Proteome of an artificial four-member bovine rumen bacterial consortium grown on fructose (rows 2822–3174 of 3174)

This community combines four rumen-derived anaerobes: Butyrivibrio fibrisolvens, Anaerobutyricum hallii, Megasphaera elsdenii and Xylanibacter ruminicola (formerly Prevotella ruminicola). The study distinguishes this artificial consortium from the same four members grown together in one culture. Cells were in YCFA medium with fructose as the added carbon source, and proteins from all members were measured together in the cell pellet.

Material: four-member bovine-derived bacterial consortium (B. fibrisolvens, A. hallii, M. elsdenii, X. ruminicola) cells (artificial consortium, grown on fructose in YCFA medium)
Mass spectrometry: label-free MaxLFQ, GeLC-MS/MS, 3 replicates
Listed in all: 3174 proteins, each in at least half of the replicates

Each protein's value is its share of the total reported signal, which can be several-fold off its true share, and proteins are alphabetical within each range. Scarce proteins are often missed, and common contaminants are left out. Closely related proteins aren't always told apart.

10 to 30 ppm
AVO73582.1, DNA polymerase I from Megasphaera elsdenii
AVO73732.1, efflux RND transporter periplasmic adaptor subunit from Megasphaera elsdenii
AVO73938.1, indole-3-glycerol phosphate synthase TrpC from Megasphaera elsdenii
AVO74173.1, tRNA uridine-5-carboxymethylaminomethyl(34) synthesis enzyme MnmG from Megasphaera elsdenii
AVO74263.1, transcriptional regulator from Megasphaera elsdenii
AVO74267.1, selenium-dependent xanthine dehydrogenase from Megasphaera elsdenii
AVO74409.1, fructose-bisphosphatase class III from Megasphaera elsdenii
AVO74524.1, hypothetical protein C6362_06005 from Megasphaera elsdenii
AVO74606.1, hypothetical protein C6362_06515 from Megasphaera elsdenii
AVO74681.1, hemerythrin from Megasphaera elsdenii
AVO74765.1, GTP cyclohydrolase I FolE from Megasphaera elsdenii
AVO75304.1, F420-0:Gamma-glutamyl ligase from Megasphaera elsdenii
AVO75307.1, adenosylmethionine decarboxylase from Megasphaera elsdenii
CS2B02G464300.1.cds1
CS3A02G107800.1
CS3A02G230000.1
CS4A02G206400.1
CS4D02G047300.1
CS5A02G424400.1
CS6A02G116200.1
CS6A02G158300.1
CS6A02G267300.1
CS7A02G430600.1.cds1
CS7A02G471000.2
ENO1, Enolase 1 from Saccharomyces cerevisiae
SHH04299.1, Ribosomal protein S18 acetylase RimI from Butyrivibrio fibrisolvens
SHH45923.1, simple sugar transport system permease protein from Butyrivibrio fibrisolvens
SHH55513.1, phosphatidylserine decarboxylase from Butyrivibrio fibrisolvens
SHH58089.1, O-Glycosyl hydrolase from Butyrivibrio fibrisolvens
SHH67545.1, Anti-sigma regulatory factor (Ser/Thr protein kinase) from Butyrivibrio fibrisolvens
SHH84140.1, DNA-binding transcriptional regulator, MarR family from Butyrivibrio fibrisolvens
SHH89588.1, EAL domain, c-di-GMP-specific phosphodiesterase class I (or its enzymatically inactive variant) from Butyrivibrio fibrisolvens
SHH90350.1, hypothetical protein SAMN02745229_01142 from Butyrivibrio fibrisolvens
SHH90867.1, hypothetical protein SAMN02745229_01167 from Butyrivibrio fibrisolvens
SHI04682.1, c-di-AMP phosphodiesterase, consists of a GGDEF-like and DHH domains from Butyrivibrio fibrisolvens
SHI11623.1, small GTP-binding protein domain-containing protein from Butyrivibrio fibrisolvens
SHI12560.1, inner membrane protein from Butyrivibrio fibrisolvens
SHI16735.1, hypothetical protein SAMN02745229_01782 from Butyrivibrio fibrisolvens
SHI17479.1, hypothetical protein SAMN02745229_01859 from Butyrivibrio fibrisolvens
SHI18407.1, Sel1 repeat-containing protein from Butyrivibrio fibrisolvens
SHI18751.1, alpha-galactosidase from Butyrivibrio fibrisolvens
SHI18838.1, adenosylcobinamide kinase /adenosylcobinamide-phosphate guanylyltransferase from Butyrivibrio fibrisolvens
SHI20564.1, Acyl-ACP thioesterase from Butyrivibrio fibrisolvens
SHI23280.1, diguanylate cyclase (GGDEF) domain-containing protein from Butyrivibrio fibrisolvens
SHI25278.1, hypothetical protein SAMN02745229_02425 from Butyrivibrio fibrisolvens
SHI25472.1, Maltose-binding protein MalE from Butyrivibrio fibrisolvens
SHI26295.1, hypothetical protein SAMN02745229_02552 from Butyrivibrio fibrisolvens
SHI27761.1, TolA-binding protein from Butyrivibrio fibrisolvens
SHI28308.1, Glycosyltransferase, GT2 family from Butyrivibrio fibrisolvens
SHI28386.1, hypothetical protein SAMN02745229_02752 from Butyrivibrio fibrisolvens
SHI28970.1, LytTr DNA-binding domain-containing protein from Butyrivibrio fibrisolvens
SHI35109.1, hypothetical protein SAMN02745229_02947 from Butyrivibrio fibrisolvens
SHI56557.1, tRNA uridine 5-carboxymethylaminomethyl modification enzyme from Butyrivibrio fibrisolvens
SHI72632.1, 3-oxoacyl-[acyl-carrier protein] reductase from Butyrivibrio fibrisolvens
SHI78240.1, hypothetical protein SAMN02745229_03617 from Butyrivibrio fibrisolvens
SHI80977.1, hypothetical protein SAMN02745229_03674, partial from Butyrivibrio fibrisolvens
SHI83075.1, hypothetical protein SAMN02745229_03708 from Butyrivibrio fibrisolvens
SHI86908.1, hypothetical protein SAMN02745229_03760 from Butyrivibrio fibrisolvens
SHI86986.1, fluoroquinolone transport system ATP-binding protein from Butyrivibrio fibrisolvens
SHI89940.1, hypothetical protein SAMN02745229_03802 from Butyrivibrio fibrisolvens
SHI90369.1, serine/threonine protein kinase from Butyrivibrio fibrisolvens
SHI91766.1, LytTr DNA-binding domain-containing protein from Butyrivibrio fibrisolvens
SHI99331.1, capsular exopolysaccharide family from Butyrivibrio fibrisolvens
SHJ10780.1, hypothetical protein SAMN02745229_04107 from Butyrivibrio fibrisolvens
SHJ13847.1, hypothetical protein SAMN02745229_04142, partial from Butyrivibrio fibrisolvens
WP_013063326.1, cell division protein ZapA
WP_013063373.1, carbamoyl-phosphate synthase (glutamine-hydrolyzing) large subunit from Prevotella ruminicola
WP_013063531.1, acetyltransferase from Prevotella ruminicola
WP_013063669.1, redoxin domain-containing protein from Prevotella ruminicola
WP_013063700.1, RagB/SusD family nutrient uptake outer membrane protein
WP_013063875.1, thymidine kinase
WP_013063955.1, SusC/RagA family TonB-linked outer membrane protein from Prevotella ruminicola
WP_013064006.1, NUDIX hydrolase
WP_013064142.1, NTP transferase domain-containing protein from Prevotella ruminicola
WP_013064301.1, 30S ribosome-binding factor RbfA
WP_013064494.1, transcriptional regulator from Prevotella ruminicola
WP_013064576.1, family 31 glycosyl hydrolase from Prevotella ruminicola
WP_013064619.1, dihydropteroate synthase
WP_013064632.1, SusC/RagA family TonB-linked outer membrane protein from Prevotella ruminicola
WP_013064748.1, type I DNA topoisomerase
WP_013065157.1, GntR family transcriptional regulator
WP_013065358.1, methyltransferase domain-containing protein
WP_013065468.1, DMP19 family protein
WP_013065540.1, S-ribosylhomocysteine lyase
WP_013065560.1, leucine--tRNA ligase
WP_013065656.1, neutral zinc metallopeptidase from Prevotella ruminicola
WP_013065702.1, sigma-54-dependent Fis family transcriptional regulator from Prevotella ruminicola
WP_021907832.1, 50S ribosomal protein L16
WP_049769192.1, hypothetical protein from Prevotella ruminicola

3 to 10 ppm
AVO73506.1, ferrous iron transport protein A from Megasphaera elsdenii
AVO73605.1, CRISPR-associated endonuclease Cas2 from Megasphaera elsdenii
AVO73612.1, hypothetical protein C6362_00810 from Megasphaera elsdenii
AVO73726.1, penicillin-binding protein 1A from Megasphaera elsdenii
AVO74011.1, PTS glucose transporter subunit IIA from Megasphaera elsdenii
AVO74081.1, nucleotidyltransferase from Megasphaera elsdenii
AVO74087.1, DNA gyrase subunit A from Megasphaera elsdenii
AVO74161.1, DNA topoisomerase (ATP-hydrolyzing) subunit B from Megasphaera elsdenii
AVO74316.1, carbon starvation protein A from Megasphaera elsdenii
AVO74365.1, exonuclease from Megasphaera elsdenii
AVO74378.1, ArsR family transcriptional regulator from Megasphaera elsdenii
AVO74401.1, cupin domain-containing protein from Megasphaera elsdenii
AVO74458.1, chain-length determining protein from Megasphaera elsdenii
AVO74555.1, hypothetical protein C6362_06200 from Megasphaera elsdenii
AVO74574.1, regulatory protein RecX from Megasphaera elsdenii
AVO74693.1, DNA damage-inducible protein D from Megasphaera elsdenii
AVO74775.1, 6-carboxytetrahydropterin synthase QueD from Megasphaera elsdenii
AVO74793.1, transcriptional repressor NrdR from Megasphaera elsdenii
AVO74804.1, phenylalanine--tRNA ligase subunit beta from Megasphaera elsdenii
AVO74898.1, YbaK/EbsC family protein from Megasphaera elsdenii
AVO74978.1, hydroxyethylthiazole kinase from Megasphaera elsdenii
AVO74983.1, NAD(+) synthase from Megasphaera elsdenii
AVO74992.1, nitrite/sulfite reductase from Megasphaera elsdenii
AVO75001.1, hypothetical protein C6362_08705 from Megasphaera elsdenii
AVO75005.1, DUF3006 domain-containing protein from Megasphaera elsdenii
AVO75070.1, hypothetical protein C6362_09070 from Megasphaera elsdenii
AVO75480.1, exopolyphosphatase from Megasphaera elsdenii
AVO75520.1, penicillin-binding protein 2 from Megasphaera elsdenii
AVO75526.1, type II toxin-antitoxin system HicB family antitoxin from Megasphaera elsdenii
AVO75538.1, ATP-dependent helicase from Megasphaera elsdenii
CCC72729.1, putative OxaA-like protein from Megasphaera elsdenii
CS1A02G203900.1
CS1A02G285000.1
CS1A02G354400.1
CS1B02G151300.1
CS1B02G249000.1
CS1D02G136000.1
CS1D02G295400.1.cds1
CS2A02G168200.1
CS2A02G222600.1
CS2A02G261600.1
CS2A02G334000.1
CS2A02G493600.1
CS2B02G293800.3
CS2B02G539700.1
CS3A02G073300.1
CS3A02G085600.1
CS3A02G250200.1
CS3A02G263900.1
CS3A02G305400.1
CS4A02G052200.1
CS4A02G097900.1
CS4B02G050600.1
CS4B02G069300.1
CS4B02G159100.1.cds1
CS4B02G248700.2
CS4B02G323000.1
CS5A02G260600.1
CS5B02G353200.1.cds1
CS5D02G007900.1.cds1
CS6A02G009200.1
CS6A02G159800.1
CS6A02G209800.1.cds1
CS6A02G357200.1
CS7A02G107400.1
CS7A02G453100.1
CS7A02G489500.1
CS7A02G545600.1
CS7D02G161200.1.cds1
SHH03784.1, DNA segregation ATPase FtsK/SpoIIIE, S-DNA-T family from Butyrivibrio fibrisolvens
SHH12410.1, putative aldouronate transport system permease protein from Butyrivibrio fibrisolvens
SHH12516.1, ribonuclease R from Butyrivibrio fibrisolvens
SHH13593.1, hypothetical protein SAMN02745229_00324 from Butyrivibrio fibrisolvens
SHH14329.1, type III pantothenate kinase from Butyrivibrio fibrisolvens
SHH14696.1, DNA-binding transcriptional regulator, MarR family from Butyrivibrio fibrisolvens
SHH41222.1, type VII secretion protein EssC, C-terminal domain-containing protein from Butyrivibrio fibrisolvens
SHH41508.1, hypothetical protein SAMN02745229_00384 from Butyrivibrio fibrisolvens
SHH41547.1, FHA domain-containing protein from Butyrivibrio fibrisolvens
SHH41953.1, beta-galactosidase from Butyrivibrio fibrisolvens
SHH42705.1, cell division protein FtsA from Butyrivibrio fibrisolvens
SHH46321.1, hypothetical protein SAMN02745229_00502 from Butyrivibrio fibrisolvens
SHH47168.1, hypothetical protein SAMN02745229_00521 from Butyrivibrio fibrisolvens
SHH48507.1, hook-length control protein FliK from Butyrivibrio fibrisolvens
SHH52459.1, ATP-binding cassette, subfamily B from Butyrivibrio fibrisolvens
SHH52500.1, ATP-binding cassette, subfamily B from Butyrivibrio fibrisolvens
SHH55648.1, beta-glucosidase from Butyrivibrio fibrisolvens
SHH56885.1, PadR family transcriptional regulator, regulatory protein PadR from Butyrivibrio fibrisolvens
SHH68005.1, DNA mismatch repair protein MutS2 from Butyrivibrio fibrisolvens
SHH69045.1, two-component system, response regulator YesN from Butyrivibrio fibrisolvens
SHH70364.1, hypothetical protein SAMN02745229_00875 from Butyrivibrio fibrisolvens
SHH82833.1, Putative peptidoglycan binding domain-containing protein from Butyrivibrio fibrisolvens
SHH83128.1, RNA polymerase sigma factor, sigma-70 family from Butyrivibrio fibrisolvens
SHH87855.1, ATP-binding cassette, subfamily F, uup from Butyrivibrio fibrisolvens
SHH88684.1, DNA mismatch repair protein MutS from Butyrivibrio fibrisolvens
SHH88706.1, DNA mismatch repair protein MutL from Butyrivibrio fibrisolvens
SHH89128.1, LemA protein from Butyrivibrio fibrisolvens
SHH90006.1, Dynamin family protein from Butyrivibrio fibrisolvens
SHH92786.1, DNA-binding transcriptional regulator, XRE family from Butyrivibrio fibrisolvens
SHH93005.1, ATP-dependent Lon protease from Butyrivibrio fibrisolvens
SHH93668.1, conserved hypothetical protein (putative transposase or invertase) from Butyrivibrio fibrisolvens
SHH94113.1, tRNA pseudouridine38-40 synthase from Butyrivibrio fibrisolvens
SHI03380.1, asparagine synthase (glutamine-hydrolysing) from Butyrivibrio fibrisolvens
SHI03481.1, acyl carrier protein from Butyrivibrio fibrisolvens
SHI04456.1, hypothetical protein SAMN02745229_01384 from Butyrivibrio fibrisolvens
SHI10706.1, transcriptional regulator, TetR family from Butyrivibrio fibrisolvens
SHI10762.1, Superfamily II DNA or RNA helicase, SNF2 family from Butyrivibrio fibrisolvens
SHI11175.1, 2-isopropylmalate synthase from Butyrivibrio fibrisolvens
SHI11242.1, hypothetical protein SAMN02745229_01476 from Butyrivibrio fibrisolvens
SHI11783.1, DNA primase from Butyrivibrio fibrisolvens
SHI12648.1, Carbon starvation protein CstA from Butyrivibrio fibrisolvens
SHI12672.1, hypothetical protein SAMN02745229_01552 from Butyrivibrio fibrisolvens
SHI15204.1, cation-transporting ATPase E from Butyrivibrio fibrisolvens
SHI17437.1, flagellar protein FliS from Butyrivibrio fibrisolvens
SHI17447.1, flagellar hook-associated protein 2 from Butyrivibrio fibrisolvens
SHI17657.1, raffinose/stachyose/melibiose transport system permease protein from Butyrivibrio fibrisolvens
SHI18490.1, hypothetical protein SAMN02745229_01926 from Butyrivibrio fibrisolvens
SHI20497.1, carboxyl-terminal processing protease from Butyrivibrio fibrisolvens
SHI23001.1, Protein of unknown function from Butyrivibrio fibrisolvens
SHI23108.1, hypothetical protein SAMN02745229_02241 from Butyrivibrio fibrisolvens
SHI25246.1, ATP-binding cassette, subfamily B from Butyrivibrio fibrisolvens
SHI26280.1, hypothetical protein SAMN02745229_02550 from Butyrivibrio fibrisolvens
SHI26341.1, hypothetical protein SAMN02745229_02558, partial from Butyrivibrio fibrisolvens
SHI27246.1, 8-oxo-dGTP pyrophosphatase MutT, NUDIX family from Butyrivibrio fibrisolvens
SHI27284.1, histidinol-phosphatase (PHP family) from Butyrivibrio fibrisolvens
SHI27292.1, GntR family transcriptional regulator from Butyrivibrio fibrisolvens
SHI27323.1, protein of unknown function from Butyrivibrio fibrisolvens
SHI27677.1, hypothetical protein SAMN02745229_02661 from Butyrivibrio fibrisolvens
SHI27819.1, ATP-dependent helicase/nuclease subunit B from Butyrivibrio fibrisolvens
SHI28481.1, hypothetical protein SAMN02745229_02765 from Butyrivibrio fibrisolvens
SHI28627.1, transcription-repair coupling factor (superfamily II helicase) from Butyrivibrio fibrisolvens
SHI29316.1, PEGA domain-containing protein from Butyrivibrio fibrisolvens
SHI29681.1, beta-glucosidase from Butyrivibrio fibrisolvens
SHI29737.1, alpha-L-fucosidase from Butyrivibrio fibrisolvens
SHI29759.1, transcriptional attenuator, LytR family from Butyrivibrio fibrisolvens
SHI31171.1, hypothetical protein SAMN02745229_02871 from Butyrivibrio fibrisolvens
SHI36247.1, DNA polymerase-3 subunit alpha from Butyrivibrio fibrisolvens
SHI39250.1, GntR family transcriptional regulator from Butyrivibrio fibrisolvens
SHI44143.1, hypothetical protein SAMN02745229_03100 from Butyrivibrio fibrisolvens
SHI45607.1, sulfate permease, SulP family from Butyrivibrio fibrisolvens
SHI47527.1, Heavy-metal-associated domain-containing protein from Butyrivibrio fibrisolvens
SHI49824.1, exonuclease SbcC from Butyrivibrio fibrisolvens
SHI51848.1, beta-mannosidase from Butyrivibrio fibrisolvens
SHI52717.1, phosphate:Na+ symporter from Butyrivibrio fibrisolvens
SHI60030.1, DNA helicase-2 / ATP-dependent DNA helicase PcrA from Butyrivibrio fibrisolvens
SHI67130.1, DNA-binding transcriptional regulator, PadR family from Butyrivibrio fibrisolvens
SHI70073.1, iron(III) transport system permease protein from Butyrivibrio fibrisolvens
SHI90257.1, 16S rRNA (cytosine967-C5)-methyltransferase from Butyrivibrio fibrisolvens
SHI93555.1, ABC-type glycerol-3-phosphate transport system, permease component from Butyrivibrio fibrisolvens
SHI93783.1, multiple sugar transport system permease protein from Butyrivibrio fibrisolvens
SHI98221.1, hypothetical protein SAMN02745229_03931 from Butyrivibrio fibrisolvens
SHJ06799.1, hypothetical protein SAMN02745229_04052 from Butyrivibrio fibrisolvens
SHJ10293.1, ATP-binding cassette, subfamily B from Butyrivibrio fibrisolvens
SHJ10721.1, Transcriptional regulator, contains XRE-family HTH domain from Butyrivibrio fibrisolvens
SHJ13126.1, hypothetical protein SAMN02745229_04136 from Butyrivibrio fibrisolvens
WP_005344024.1, 30S ribosomal protein S6
WP_005347554.1, 50S ribosomal protein L30
WP_013063280.1, anaerobic ribonucleoside-triphosphate reductase
WP_013063341.1, DNA polymerase I from Prevotella ruminicola
WP_013063345.1, MerR family transcriptional regulator
WP_013063385.1, hypothetical protein from Prevotella ruminicola
WP_013063425.1, glycoside hydrolase family 2 protein from Prevotella ruminicola
WP_013063432.1, TonB-dependent receptor from Prevotella ruminicola
WP_013063513.1, 30S ribosomal protein S15
WP_013063548.1, sulfur carrier protein ThiS
WP_013063660.1, energy-dependent translational throttle protein EttA from Prevotella ruminicola
WP_013063714.1, pyridoxamine 5'-phosphate oxidase family protein from Prevotella ruminicola
WP_013063810.1, thioesterase family protein
WP_013063824.1, glycoside hydrolase family 92 protein from Prevotella ruminicola
WP_013063829.1, cob(I)yrinic acid a,c-diamide adenosyltransferase
WP_013063838.1, DUF2795 domain-containing protein
WP_013063844.1, pantetheine-phosphate adenylyltransferase
WP_013063857.1, DUF4954 family protein
WP_013063869.1, MarR family transcriptional regulator from Prevotella ruminicola
WP_013063883.1, RagB/SusD family nutrient uptake outer membrane protein from Prevotella ruminicola
WP_013063906.1, beta-glucosidase from Prevotella ruminicola
WP_013063918.1, glutamine synthetase
WP_013063925.1, HU family DNA-binding protein from Prevotella ruminicola
WP_013063967.1, peptide chain release factor 3
WP_013064055.1, hypothetical protein from Prevotella ruminicola
WP_013064104.1, heavy metal-binding domain-containing protein
WP_013064149.1, nucleoside kinase from Prevotella ruminicola
WP_013064375.1, hypothetical protein from Prevotella ruminicola
WP_013064408.1, glutamate 5-kinase
WP_013064472.1, beta-glucosidase BglX
WP_013064516.1, helix-turn-helix domain-containing protein from Prevotella ruminicola
WP_013064528.1, preprotein translocase subunit SecG
WP_013064588.1, SusC/RagA family TonB-linked outer membrane protein
WP_013064631.1, DNA gyrase subunit A from Prevotella ruminicola
WP_013064675.1, DUF4842 domain-containing protein from Prevotella ruminicola
WP_013064680.1, 3-isopropylmalate dehydratase small subunit
WP_013064774.1, glycosyl transferase from Prevotella ruminicola
WP_013064799.1, surface protein from Prevotella ruminicola
WP_013064904.1, DUF4924 family protein
WP_013064909.1, alpha-glucuronidase from Prevotella ruminicola
WP_013064962.1, hypothetical protein from Prevotella ruminicola
WP_013064998.1, thiamine phosphate synthase from Prevotella ruminicola
WP_013065288.1, TonB-dependent receptor from Prevotella ruminicola
WP_013065311.1, deoxynucleoside kinase
WP_013065315.1, F0F1 ATP synthase subunit B
WP_013065362.1, GNAT family N-acetyltransferase from Prevotella ruminicola
WP_013065394.1, histidine acid phosphatase family protein from Prevotella ruminicola
WP_013065552.1, hypothetical protein from Prevotella ruminicola
WP_013065719.1, acyltransferase
WP_013065744.1, arabinogalactan endo-1,4-beta-galactosidase from Prevotella ruminicola
WP_014015054.1, HAD family hydrolase from Megasphaera elsdenii
WP_014016188.1, alpha/beta hydrolase from Megasphaera elsdenii
WP_021906718.1, IMP dehydrogenase
WP_021906781.1, AbrB/MazE/SpoVT family DNA-binding domain-containing protein
WP_041385515.1, signal peptide peptidase SppA from Prevotella ruminicola
WP_041385601.1, AAA family ATPase from Prevotella ruminicola
WP_041385637.1, LysM peptidoglycan-binding domain-containing protein from Prevotella ruminicola
WP_041385652.1, hypothetical protein from Prevotella ruminicola
WP_041385660.1, cytidylate kinase-like family protein
WP_041385964.1, tetratricopeptide repeat protein from Prevotella ruminicola
WP_041385970.1, four helix bundle protein from Prevotella ruminicola
WP_041386318.1, TonB-dependent receptor from Prevotella ruminicola
WP_041386364.1, hypothetical protein from Prevotella ruminicola
WP_041386412.1, TonB-dependent receptor from Prevotella ruminicola
WP_041386419.1, hypothetical protein from Prevotella ruminicola
WP_041386442.1, putative toxin-antitoxin system toxin component, PIN family from Prevotella ruminicola
WP_049769142.1, hypothetical protein from Prevotella ruminicola
WP_049769184.1, TonB-dependent receptor from Prevotella ruminicola
WP_080517161.1, DUF1254 domain-containing protein from Prevotella ruminicola
WP_096239108.1, glutamine--fructose-6-phosphate transaminase (isomerizing) from Anaerobutyricum hallii
WP_096240334.1, ATP-dependent chaperone ClpB
WP_096241700.1, DNA-directed RNA polymerase subunit beta
WP_139294854.1, hypothetical protein
WP_143040020.1, hypothetical protein from Prevotella ruminicola
WP_143040066.1, TonB-dependent receptor from Prevotella ruminicola
WP_143040070.1, type II toxin-antitoxin system RelE/ParE family toxin from Prevotella ruminicola
WP_143040094.1, xanthan lyase from Prevotella ruminicola

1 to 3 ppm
CS2A02G437700.1
CS2D02G049500.1
CS5A02G043800.1
CS6B02G093100.2.cds1
SHH06891.1, hypothetical protein SAMN02745229_00142 from Butyrivibrio fibrisolvens
SHH42362.1, NADPH-dependent glutamate synthase beta chain from Butyrivibrio fibrisolvens
SHH47385.1, spermidine/putrescine transport system permease protein from Butyrivibrio fibrisolvens
SHH85254.1, Putative transposase, YhgA-like from Butyrivibrio fibrisolvens
SHH92926.1, Methyltransferase domain-containing protein from Butyrivibrio fibrisolvens
SHH94021.1, Right handed beta helix region from Butyrivibrio fibrisolvens
SHI03235.1, ABC-type bacteriocin/lantibiotic exporter, contains an N-terminal double-glycine peptidase domain from Butyrivibrio fibrisolvens
SHI11699.1, LPXTG-motif cell wall anchor domain-containing protein from Butyrivibrio fibrisolvens
SHI25168.1, ribonucleoside-triphosphate reductase class III catalytic subunit from Butyrivibrio fibrisolvens
SHI35517.1, Glycosyltransferase family 36 from Butyrivibrio fibrisolvens
SHI35566.1, hypothetical protein SAMN02745229_02957 from Butyrivibrio fibrisolvens
SHI58621.1, DNA polymerase-3 subunit alpha from Butyrivibrio fibrisolvens
SHI80201.1, ABC-2 type transport system permease protein from Butyrivibrio fibrisolvens
SHI95733.1, glutamate synthase (ferredoxin) from Butyrivibrio fibrisolvens
SHJ02094.1, hypothetical protein SAMN02745229_03982 from Butyrivibrio fibrisolvens
SHJ13168.1, Transposase DDE domain-containing protein from Butyrivibrio fibrisolvens
WP_013063111.1, methionine synthase from Prevotella ruminicola
WP_013063255.1, glutamate synthase large subunit from Prevotella ruminicola
WP_013064740.1, DUF4922 domain-containing protein from Prevotella ruminicola
WP_013064947.1, ATP-binding protein from Prevotella ruminicola
WP_013065371.1, nucleotidyltransferase domain-containing protein from Prevotella ruminicola
WP_013065530.1, TonB-dependent receptor from Prevotella ruminicola
WP_014017050.1, multidrug efflux RND transporter permease subunit from Megasphaera elsdenii
WP_041386015.1, hypothetical protein from Prevotella ruminicola
WP_049769166.1, TonB-dependent receptor
WP_080517173.1, leucine-rich repeat protein from Prevotella ruminicola
WP_096239388.1, carbamoyl-phosphate synthase large subunit from Anaerobutyricum hallii

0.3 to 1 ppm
CS1A02G155200.1
WP_013063195.1, TonB-dependent receptor